Title: Eif2b4 – Translation initiation factor eIF2B subunit delta, Cricetulus griseus [G3GXT8]

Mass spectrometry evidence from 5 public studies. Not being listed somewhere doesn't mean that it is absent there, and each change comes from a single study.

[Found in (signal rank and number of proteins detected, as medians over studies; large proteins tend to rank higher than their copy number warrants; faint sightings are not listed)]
* V79 cells; rank 830 of 2200 (1 study)
* CHO cells; rank 620 of 1100 (1 study)
* CHO-K1 cells; rank 1400 of 4400 (3 studies, 900 to 1700)
* CHO-K1GS cells; rank 2000 of 4700 (1 study)